== Palmitic acid versus vehicle in human HCT116 colon cancer cells ==

HCT116 colorectal cancer cells received 0.2 mM palmitic acid complexed to fatty-acid-free albumin, or albumin alone, for 24 h. Palmitic acid is a saturated fatty acid. Cells can store it as triglyceride in lipid droplets, which limits its toxicity. Whole-cell lysates were compared.

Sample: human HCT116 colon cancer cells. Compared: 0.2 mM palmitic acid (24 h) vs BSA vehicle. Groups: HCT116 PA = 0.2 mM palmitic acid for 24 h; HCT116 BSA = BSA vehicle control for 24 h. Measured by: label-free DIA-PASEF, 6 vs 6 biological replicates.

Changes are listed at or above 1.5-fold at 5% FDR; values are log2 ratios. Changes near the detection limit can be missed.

Of 5441 proteins compared, 3 were higher and none lower in “HCT116 PA” than in “HCT116 BSA”.

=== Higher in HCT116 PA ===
Perilipin-2 (PLIN2): +2.2; Patatin-like phospholipase domain-containing protein 2 (PNPLA2): +1.1; Fatty acyl-CoA reductase 1 (FAR1): +1.1.

The clearest increase is in perilipin-2 (PLIN2), a protein that coats lipid droplets and accumulates as they form. The triglyceride lipase PNPLA2 (ATGL) and the fatty acyl-CoA reductase FAR1 also rise.